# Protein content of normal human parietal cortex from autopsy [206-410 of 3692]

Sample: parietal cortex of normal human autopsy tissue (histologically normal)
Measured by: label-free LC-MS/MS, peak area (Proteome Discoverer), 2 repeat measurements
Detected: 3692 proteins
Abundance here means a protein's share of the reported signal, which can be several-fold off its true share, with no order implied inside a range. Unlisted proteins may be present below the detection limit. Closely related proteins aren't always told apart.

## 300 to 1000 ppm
gene	accession
ABAT	P80404
ACAT1	P24752
ACOT7	O00154
ACTN1	P12814
ACTN4	O43707
ADD1	P35611
AK1	P00568
ALDH5A1	P51649
ALDH7A1	P49419
AMPH	P49418
ANK2	Q01484
ANXA6	P08133
AP2A1	O95782
AP2A2	O94973
AP2B1	P63010
AP2M1	Q96CW1
APP	P05067
ARF5	P84085
ARHGDIA	P52565
ATP1B2	P14415
ATP2A2	P16615
ATP2B1	P20020
ATP2B2	Q01814
ATP2B3	Q16720
ATP2B4	P23634
ATP5F1D	P30049
ATP5PB	P24539
ATP5PD	O75947
ATP5PF	P18859
ATP6V0A1	Q93050
ATP6V0D1	P61421
ATP6V1B1	P15313
ATP6V1E1	P36543
BCAN	Q96GW7
BIN1	O00499
CA2	P00918
CADM2	Q8N3J6
CADM3	Q8N126
CAND1	Q86VP6
CANX	P27824
CD47	Q08722
CD9	P21926
CEND1	Q8N111
CFL2	Q9Y281
CKMT1A	P12532
CLU	P10909
CNDP2	Q96KP4
CNTN1	Q12860
CNTNAP1	P78357
COX4I1	P13073
COX5A	P20674
COX6B1	P14854
COX6C	P09669
COX7C	P15954
CRYM	Q14894
CSRP1	P21291
CTSD	P07339
CYC1	P08574
DDAH1	O94760
DLAT	P10515
DLD	P09622
DPYS	Q14117
DPYSL3	Q14195
DYNC1H1	Q14204
DYNLL1	P63167
DYNLL2	Q96FJ2
EEF1B2	P24534
EIF4H	Q15056
EPB41L1	Q9H4G0
EPB41L3	Q9Y2J2
FBXO2	Q9UK22
FSCN1	Q16658
GDI2	P50395
GLS	O94925
GNAQ	P50148
GNG3	P63215
GSN	P06396
GSTM3	P21266
GSTO1	P78417
H3-3A	P84243
H3C15	Q71DI3
HAPLN2	Q9GZV7
HINT1	P49773
HKDC1	Q2TB90
HNRNPD	Q14103
HNRNPK	P61978
HSP90AA5P	Q58FG0
HSP90AB3P	Q58FF7
HSP90AB4P	Q58FF6
HSP90B1	P14625
HSPA4	P34932
HSPA4L	O95757
HSPE1	P61604
HSPH1	Q92598
IDH3A	P50213
IGSF8	Q969P0
IMMT	Q16891
KIT	P10721
KRT5	P13647
KRT6A	P02538
KRT6B	P04259
KRT79	Q5XKE5
LANCL1	O43813
MAP1A	P78559
MAP2	P11137
MAP6	Q96JE9
MAPK1	P28482
MAPK3	P27361
MAPRE3	Q9UPY8
MAPT	P10636
MGST3	O14880
NAPB	Q9H115
NCDN	Q9UBB6
NDRG2	Q9UN36
NDUFA4	O00483
NDUFA5	Q16718
NDUFB4	O95168
NDUFS3	O75489
NDUFV1	P49821
NDUFV2	P19404
NFASC	O94856
NNT	Q13423
NPEPPS	P55786
OTUB1	Q96FW1
OXCT1	P55809
PCBP1	Q15365
PCBP2	Q15366
PCBP3	P57721
PDGFRA	P16234
PDGFRB	P09619
PDHB	P11177
PFKM	P08237
PFKP	Q01813
PFN1	P07737
PHB1	P35232
PHB2	Q99623
PLEC	Q15149
PPP2CA	P67775
PPP2CB	P62714
PPP2R1A	P30153
PRDX2	P32119
PRDX3	P30048
PRDX6	P30041
PRRT2	Q7Z6L0
PTGES3	Q15185
PTPRZ1	P23471
PYGL	P06737
RAB13	P51153
RAB14	P61106
RAB2A	P61019
RAB37	Q96AX2
RAB39B	Q96DA2
RAB4A	P20338
RAB4B	P61018
RAB6A	P20340
RAC1	P63000
RAC2	P15153
RAC3	P60763
RAN	P62826
RHOA	P61586
RHOC	P08134
RTN4	Q9NQC3
SCRN1	Q12765
SEPTIN11	Q9NVA2
SEPTIN2	Q15019
SEPTIN3	Q9UH03
SEPTIN4	O43236
SEPTIN5	Q99719
SEPTIN6	Q14141
SEPTIN8	Q92599
SH3GL1	Q99961
SIRPA	P78324
SIRT2	Q8IXJ6
SKP1	P63208
SLC25A11	Q02978
SLC25A12	O75746
SLC3A2	P08195
SNAP25	P60880
SNCA	P37840
SNCG	O76070
SRI	P30626
ST13	P50502
STMN1	P16949
STX1A	Q16623
SUCLA2	Q9P2R7
SUCLG1	P53597
SYP	P08247
SYT1	P21579
TKT	P29401
TMSB4X	P62328
TMT1A	Q9H8H3
TPM1	P09493
TPM2	P07951
TPM3	P06753
TPM4	P67936
TPPP	O94811
TUBAL3	A6NHL2
TUFM	P49411
UBA1	P22314
UQCR10	Q9UDW1
UQCRQ	O14949
USP17L5	A8MUK1
VCP	P55072
VDAC3	Q9Y277
XPNPEP3	Q9NQH7